**Ighv1-12, Immunoglobulin heavy variable V1-12 in Mus musculus**

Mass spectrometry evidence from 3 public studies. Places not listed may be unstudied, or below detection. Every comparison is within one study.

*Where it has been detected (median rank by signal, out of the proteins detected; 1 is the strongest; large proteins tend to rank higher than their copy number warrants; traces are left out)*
- efferent mesenteric lymph | no. 200 of 350 (1 study)
- afferent mesenteric lymph | no. 210 of 330 (1 study)
- synovial fluid | no. 1200 of 2000 (1 study)

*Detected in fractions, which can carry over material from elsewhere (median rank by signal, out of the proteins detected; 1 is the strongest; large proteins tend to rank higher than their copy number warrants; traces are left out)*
- blood serum, VLDL | no. 83 of 960 (1 study)
- blood serum, chylomicrons | no. 50 of 320 (1 study)